== Glucose-6-phosphatase (G6PC3) in Gallus gallus ==

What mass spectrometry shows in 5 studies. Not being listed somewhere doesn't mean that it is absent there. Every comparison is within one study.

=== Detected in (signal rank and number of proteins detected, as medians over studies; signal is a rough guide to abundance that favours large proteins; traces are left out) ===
midbrain | no. 1200 of 5800 (1 study)
DT40 cells | no. 2500 of 4100 (1 study)
brain | no. 4000 of 6300 (1 study)

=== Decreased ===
day 6 vs day 1 of chondrogenic culture, in chondrogenic micromass cultures from chicken embryonic limb bud chondroprogenitor cells: 1.5× (n=3)

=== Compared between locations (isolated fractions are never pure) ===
migrasomes (collagen) vs cell body, in Gallus gallus embryo cells: 1.8× higher (n=3)